## TMEM230 (Proliferating cell nuclear antigen) in Sus scrofa [A0A4X1UC59]

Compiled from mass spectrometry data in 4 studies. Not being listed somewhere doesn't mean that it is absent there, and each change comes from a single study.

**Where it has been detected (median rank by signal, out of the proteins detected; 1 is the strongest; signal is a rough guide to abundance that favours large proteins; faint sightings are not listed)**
pancreatic ductal organoids [rank 640 of 8300 (1 study)]
pancreas [rank 1400 of 6900 (1 study)]
pituitary gland [rank 2400 of 6400 (1 study)]
anterior pituitary cells [rank 4300 of 6400 (1 study)]